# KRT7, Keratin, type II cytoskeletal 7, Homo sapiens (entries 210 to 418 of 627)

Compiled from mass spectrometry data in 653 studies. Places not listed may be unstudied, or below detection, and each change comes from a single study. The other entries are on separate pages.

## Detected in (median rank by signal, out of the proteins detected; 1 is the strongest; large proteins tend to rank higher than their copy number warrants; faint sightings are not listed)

- ES-2 cells — rank 330 of 4800 (1 study)
- nasal secretions — rank 180 of 1400 (1 study)
- bile — rank 220 of 2000 (2 studies, 180 to 260)
- pancreas — rank 290 of 3600 (6 studies, 16 to 470)
- H1944 cells — rank 250 of 2700 (1 study)
- epiretinal membrane — rank 160 of 1200 (1 study)
- NUGC cells — rank 230 of 2200 (1 study)
- CHME3 cells — rank 300 of 3800 (1 study)
- bone marrow — rank 220 of 1900 (1 study)
- epidermal keratinocytes — rank 280 of 2900 (3 studies, 69 to 1300)
- craniopharyngioma — rank 310 of 3600 (1 study)
- colon organoids — rank 300 of 3300 (3 studies, 85 to 4900)
- iPSC-derived myoblasts — rank 400 of 5700 (1 study)
- liver sinusoidal endothelial cells — rank 440 of 6800 (1 study)
- tear fluid and conjunctival cells — rank 180 of 1100 (1 study)
- breast lobules — rank 160 of 900 (1 study)
- internal thoracic artery endothelial cells — rank 310 of 3000 (1 study)
- skin organoid epidermis — rank 480 of 7100 (1 study)
- lung microvascular endothelial cells — rank 390 of 4600 (1 study)
- HUVEC — rank 450 of 6000 (5 studies, 6 to 2700)
- gastric tumor tissue — rank 230 of 1500 (1 study)
- epidermis — rank 210 of 1200 (2 studies, 24 to 400)
- kidney tubulointerstitium — rank 490 of 6800 (1 study)
- cardiac microtissue — rank 360 of 3300 (1 study)
- lung endothelial cells — rank 580 of 8500 (1 study)
- cardiac fibroblasts — rank 360 of 3200 (2 studies, 130 to 590)
- NCI-H838 cells — rank 360 of 3100 (1 study)
- BJ fibroblasts — rank 320 of 2500 (1 study)
- menstrual blood-derived mesenchymal stem cells — rank 240 of 1300 (1 study)
- thrombus — rank 320 of 2300 (1 study)
- pancreatic tumor stroma — rank 300 of 1900 (1 study)
- skin — rank 310 of 2000 (9 studies, middle half 130 to 590)
- testicular peritubular cells — rank 360 of 2600 (2 studies, 220 to 490)
- kidney — rank 380 of 2700 (10 studies, middle half 270 to 540)
- esophagus — rank 410 of 2800 (6 studies, 250 to 1400)
- iPSC-derived cardiomyocytes — rank 620 of 6300 (4 studies, 330 to 1500)
- amnion — rank 360 of 2100 (1 study)
- SK-OV-3 cells — rank 520 of 4400 (4 studies, 110 to 840)
- Caco-2 cells (Homo sapiens with Severe acute respiratory syndrome coronavirus 2) — rank 560 of 5100 (2 studies, 130 to 1000)
- OVCAR-8 cells — rank 510 of 4100 (2 studies, 230 to 790)
- skin tumor — rank 640 of 6500 (1 study)
- white matter — rank 290 of 1300 (2 studies, 79 to 490)
- umbilical vein endothelial cells — rank 510 of 3900 (2 studies, 82 to 930)
- iPSC-derived endothelial cells — rank 670 of 6700 (1 study)
- kidney cortex — rank 690 of 6200 (1 study)
- stem cell-derived islets — rank 610 of 4700 (1 study)
- SNU-387 cells — rank 740 of 6300 (2 studies, 580 to 890)
- RPTEC/TERT1 cells — rank 480 of 2700 (1 study)
- exocrine pancreas — rank 710 of 5800 (2 studies, 360 to 1100)
- Kasumi-1 cells — rank 640 of 4500 (1 study)
- pancreatic stellate cells — rank 490 of 2600 (2 studies, 390 to 590)
- pancreatic islets — rank 580 of 3600 (3 studies, 38 to 650)
- HCT116 cells — rank 810 of 6700 (13 studies, middle half 460 to 1600)
- Huh1 cells — rank 760 of 5900 (2 studies, 320 to 1200)
- tear fluid — rank 460 of 2100 (6 studies, 120 to 1200)
- hair shaft — rank 170 of 280 (2 studies, 41 to 300)
- foreskin fibroblasts — rank 740 of 4900 (2 studies, 460 to 1000)
- HFF-1 cells (Homo sapiens with Human betaherpesvirus 5) — rank 750 of 5100 (1 study)
- HepG2 cells — rank 900 of 7200 (7 studies, 64 to 5700)
- melanoma tumor — rank 560 of 2700 (1 study)
- astrocytes — rank 610 of 3200 (2 studies, 280 to 940)
- skin fibroblasts — rank 710 of 4300 (6 studies, 61 to 4100)
- myotubes — rank 770 of 4800 (1 study)
- right atrial appendage — rank 710 of 3900 (1 study)
- kidney tubules — rank 800 of 5000 (1 study)
- coronary artery smooth muscle cells — rank 700 of 3600 (2 studies, 540 to 850)
- ACH-3P cells — rank 590 of 2600 (1 study)
- KGN cells — rank 760 of 4200 (2 studies, 370 to 1200)
- pancreatic duct-like organoids — rank 880 of 5200 (2 studies, 800 to 960)
- inner limiting membrane — rank 320 of 670 (1 study)
- mammary epithelial and breast cancer cell lines — rank 810 of 4300 (1 study)
- primary hepatocytes — rank 960 of 5400 (2 studies, 850 to 1100)
- iPS cells — rank 1100 of 7100 (2 studies, 420 to 1800)
- liver spheroids — rank 1100 of 5900 (1 study)
- adipose-derived stem cells — rank 760 of 3100 (1 study)
- KM12L4a cells — rank 1100 of 5600 (1 study)
- dermal fibroblasts — rank 980 of 4500 (6 studies, 58 to 1700)
- saliva — rank 470 of 1000 (1 study)
- visceral adipose tissue — rank 650 of 1900 (2 studies, 420 to 870)
- tubulointerstitium — rank 530 of 1300 (1 study)
- SCC13 cells — rank 980 of 4400 (1 study)
- MCF7 and T47D cells — rank 1300 of 7400 (1 study)
- Ewing sarcoma xenograft tumors (Homo sapiens with Mus musculus) — rank 1100 of 5600 (1 study)
- HFF-1 cells — rank 1000 of 4700 (4 studies, 69 to 2400)
- pancreatic neuroendocrine neoplasm — rank 1300 of 7000 (1 study)
- upper respiratory tract swabs (Homo sapiens with Severe acute respiratory syndrome coronavirus 2) — rank 530 of 1200 (1 study)
- mammary xenograft tumor (Homo sapiens with Mus musculus) — rank 1400 of 8100 (1 study)
- HT-29 cells — rank 1500 of 8600 (2 studies, 660 to 2300)
- kidney endothelial cells — rank 1500 of 8500 (1 study)
- colon cancer cells — rank 1300 of 6100 (1 study)
- colorectal adenoma — rank 1200 of 5200 (2 studies, 730 to 1700)
- amniotic fluid cells — rank 690 of 1800 (3 studies, 580 to 1100)
- arterial media — rank 440 of 670 (1 study)
- tonsil — rank 1000 of 3600 (2 studies, 160 to 1900)
- head and neck squamous cell carcinoma tumor — rank 1700 of 9200 (1 study)
- cholangiocytes — rank 1600 of 7500 (1 study)
- lymph node — rank 810 of 2000 (1 study)
- induced hepatocytes — rank 1400 of 5900 (1 study)
- MCF7-TR cells — rank 1000 of 3100 (1 study)
- bronchoalveolar lavage fluid — rank 810 of 1900 (4 studies, 370 to 1100)
- uterine fluid — rank 940 of 2400 (1 study)
- 22Rv1 cells — rank 1400 of 5100 (5 studies, 110 to 2800)
- SK-HEP-1 cells — rank 1200 of 3600 (1 study)
- liver — rank 1400 of 4800 (18 studies, middle half 900 to 1700)
- sputum — rank 910 of 2000 (1 study)
- LM2 cells — rank 1700 of 7400 (1 study)
- Huh7 cells (Homo sapiens with Severe acute respiratory syndrome coronavirus 2) — rank 1300 of 4200 (1 study)
- glioblastoma — rank 1900 of 8300 (2 studies, 100 to 3800)
- tumor pericytes — rank 1600 of 5600 (1 study)
- anterior lens capsule — rank 1600 of 5500 (1 study)
- HFFF-TERT fibroblasts (Homo sapiens with Human betaherpesvirus 5) — rank 1700 of 6200 (1 study)
- glomeruli — rank 1200 of 3100 (2 studies, 110 to 2300)
- C-33 A cells — rank 810 of 1400 (1 study)
- oral squamous cell carcinoma tissue — rank 920 of 1700 (1 study)
- pleura — rank 1700 of 5500 (1 study)
- SeAx cells — rank 1400 of 3500 (1 study)
- liver metastasis — rank 2000 of 7000 (1 study)
- AC16 cells (Homo sapiens with Severe acute respiratory syndrome coronavirus 2) — rank 1600 of 4400 (1 study)
- olfactory neuroepithelial cells — rank 1300 of 2900 (1 study)
- Burkitt lymphoma tumor — rank 1700 of 4900 (1 study)
- sperm — rank 1600 of 4000 (5 studies, 630 to 2700)
- fibroblasts — rank 1800 of 4700 (4 studies, 290 to 3300)
- left atrial appendage — rank 1300 of 2200 (1 study)
- transplanted colon organoids — rank 1800 of 4700 (1 study)
- embryoid bodies — rank 2600 of 9500 (1 study)
- stem cell-derived cardiomyocyte aggregates — rank 1700 of 4000 (1 study)
- iPSC-derived macrophages — rank 1700 of 3700 (1 study)
- subcutaneous adipose tissue — rank 1800 of 3900 (2 studies, 840 to 2800)
- HK-2 cells — rank 2000 of 4600 (2 studies, 1600 to 2400)
- PANC-1 and stellate cell co-culture — rank 1400 of 2200 (1 study)
- hepatocyte spheroids — rank 1700 of 3200 (3 studies, 1500 to 2000)
- heart left ventricle — rank 1600 of 2500 (1 study)
- HFF-1 cells (Homo sapiens with Monkeypox virus) — rank 1700 of 3000 (1 study)
- iPSC-derived astrocytes — rank 2600 of 6800 (3 studies, 1800 to 4200)
- cardiac organoids — rank 2600 of 6600 (1 study)
- HK-2 cells (Homo sapiens with Severe acute respiratory syndrome coronavirus 2) — rank 2200 of 4300 (1 study)
- OV231 cells — rank 2800 of 7200 (1 study)
- pancreatic cancer cells — rank 2900 of 7000 (2 studies, 460 to 5400)
- adrenal gland — rank 2600 of 5600 (2 studies, 180 to 5100)
- substantia nigra — rank 2600 of 5200 (1 study)
- stem cell-derived cerebral organoids — rank 2700 of 5600 (1 study)
- hepatocytes — rank 2600 of 5200 (1 study)
- embryonic stem cells — rank 3100 of 7200 (5 studies, 1200 to 4900)
- carotid atherosclerotic plaque — rank 2400 of 4400 (1 study)
- SW620 cells — rank 3000 of 6800 (1 study)
- KM12C cells — rank 3100 of 6800 (1 study)
- NCI-H2030 cells — rank 2700 of 5000 (1 study)
- bone marrow mesenchymal stem cells — rank 2800 of 5500 (2 studies, 1100 to 4600)
- synovial membrane — rank 3200 of 7000 (1 study)
- kidney organoids — rank 2400 of 3500 (1 study)
- neutrophils — rank 3000 of 5000 (1 study)
- mesenchymal stem cells — rank 3500 of 6800 (1 study)
- induced pluripotent stem cells — rank 3900 of 7300 (10 studies, middle half 3100 to 4400)
- colon goblet cells — rank 3800 of 6800 (1 study)
- iPSC-derived midbrain progenitor cells — rank 3800 of 6700 (1 study)
- lentoid bodies — rank 4300 of 8700 (1 study)
- iPSC-derived retinal pigment epithelium — rank 4100 of 7600 (1 study)
- cerebral organoids — rank 3500 of 5400 (1 study)
- IMR-90 cells — rank 4200 of 7500 (1 study)
- cultured adipocytes — rank 3800 of 6000 (1 study)
- N/TERT-1 keratinocytes — rank 4200 of 6900 (1 study)
- colorectal tumor — rank 4600 of 8000 (2 studies, 2900 to 6200)
- osteoblasts — rank 4300 of 7100 (1 study)
- cultured cancer cells — rank 5000 of 8300 (1 study)
- peripheral blood mononuclear cells — rank 4500 of 6600 (1 study)
- T-REx-293 cells — rank 6100 of 8900 (1 study)

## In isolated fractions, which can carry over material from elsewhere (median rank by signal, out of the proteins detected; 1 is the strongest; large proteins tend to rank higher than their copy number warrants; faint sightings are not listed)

- NCI-H358 tumoroids, extracellular matrix extract — rank 6 of 2500 (1 study)
- MDA-MB-231 cells, mitochondria — rank 8 of 2100 (1 study)
- HUVEC, extracellular matrix deposit — rank 8 of 1700 (1 study)
- SK-BR-3 cells, membranes — rank 10 of 2500 (1 study)
- bronchial epithelial cells, mucus — rank 14 of 4000 (1 study)
- pancreatic cancer cell lines, nucleus — rank 12 of 2800 (1 study)
- A549 cells, nucleus — rank 9 of 1500 (1 study)
- SiHa cells, cytoplasm — rank 11 of 2200 (1 study)
- MCF-12F cells, mitochondria — rank 11 of 2100 (1 study)
- NCI-H358 cells in decellularized lung scaffold, extracellular matrix extract (Homo sapiens with Rattus norvegicus) — rank 14 of 3000 (1 study)
- nasal epithelial cells, mucus — rank 18 of 4000 (1 study)
- T47D cells, mitochondria — rank 15 of 2100 (1 study)
- PNT2 cells, membranes — rank 20 of 3000 (1 study)
- keratinocytes, integrin adhesion complexes — rank 14 of 1500 (1 study)
- BxPC-3 cells, culture medium — rank 19 of 2600 (1 study)
- PC-3 cells, membranes — rank 45 of 4600 (1 study)
- MDA-MB-231 cells, nucleus — rank 47 of 4600 (1 study)
- HCC4011 cells, culture medium — rank 23 of 850 (1 study)
- U2OS cells, nucleus — rank 35 of 1600 (1 study)
- engineered vascular tissue, soluble extract — rank 89 of 8100 (1 study)
- liver, RIPA-insoluble fraction — rank 42 of 1600 (1 study)
- placenta, extracellular matrix — rank 36 of 1100 (1 study)
- HUVEC, culture medium — rank 64 of 3100 (1 study)
- 16HBE14o- cells, microvesicles — rank 76 of 3800 (1 study)
- BJ fibroblasts, protein aggregates — rank 48 of 1500 (1 study)
- T24 cells, extracellular matrix — rank 38 of 880 (1 study)
- HCC4006 cells, culture medium — rank 41 of 850 (1 study)
- intestinal organoids, culture medium — rank 16 of 92 (1 study)
- HPDE6-C7 cells, cell-derived extracellular matrix — rank 42 of 570 (1 study)
- A549 cells, early endosomes (Homo sapiens with Influenza A virus) — rank 160 of 7400 (1 study)
- MDA-MB-468 cells, culture medium — rank 91 of 2400 (1 study)
- 16HBE14o- cells, extracellular vesicles — rank 67 of 1200 (1 study)
- A549 cells, late endosomes (Homo sapiens with Influenza A virus) — rank 190 of 7200 (1 study)
- bronchial epithelial cells, apical secretome — rank 50 of 500 (1 study)
- J82 cells, extracellular matrix — rank 48 of 430 (1 study)
- breast, extracellular matrix — rank 57 of 540 (1 study)
- podocytes, integrin adhesion complexes — rank 44 of 320 (1 study)
- pancreatic cancer cell lines, culture medium — rank 100 of 1800 (1 study)
- H2228 cells, culture medium — rank 94 of 1300 (1 study)
- HaCaT cells, culture medium — rank 93 of 1300 (1 study)
- 16HBE14o- cells, microvesicles (Homo sapiens with Mycobacteroides abscessus) — rank 210 of 4500 (1 study)
- foreskin fibroblasts, nucleus — rank 230 of 4500 (1 study)
- BxPC-3 cells, extracellular vesicles (Homo sapiens with Rattus norvegicus) — rank 110 of 960 (1 study)